# Homo sapiens Arylsulfatase G (ARSG)

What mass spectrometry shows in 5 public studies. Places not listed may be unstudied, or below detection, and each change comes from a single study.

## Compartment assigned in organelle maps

- lysosome; SGBS adipocytes

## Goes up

- embryoid bodies differentiated from human H9 embryonic stem cells vs human H9 embryonic stem cells | embryoid body differentiation vs undifferentiated stem cells | 1.4-fold (n=3)
- human LNCaP prostate cancer cells vs human RWPE-1 benign prostate epithelial cells | LNCaP prostate cancer cells vs benign RWPE-1 cells, both in MEM | quantified only in LNCaP (n=3)
- human ReNcell neural stem cells differentiated into neurons | day 8 vs day 0 of neuronal induction, 2D culture | 3.2-fold (n=2)
- human ReNcell neural stem cells differentiated into neurons | day 18 vs day 0 of neuronal induction, 2D culture | 6.6-fold (n=2)
- human ReNcell neural stem cells differentiated into neurons | day 3 vs day 0 of neuronal induction, 3D culture | 2.8-fold (n=2)
- human ReNcell neural stem cells differentiated into neurons | day 8 vs day 0 of neuronal induction, 3D culture | 3.7-fold (n=2)
- human ReNcell neural stem cells differentiated into neurons | day 18 vs day 0 of neuronal induction, 3D culture | 4.3-fold (n=2)

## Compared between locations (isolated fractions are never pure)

- Homo sapiens A549 cells | late vs early endosomes, infected without amphotericin B | 6-fold higher (n=3)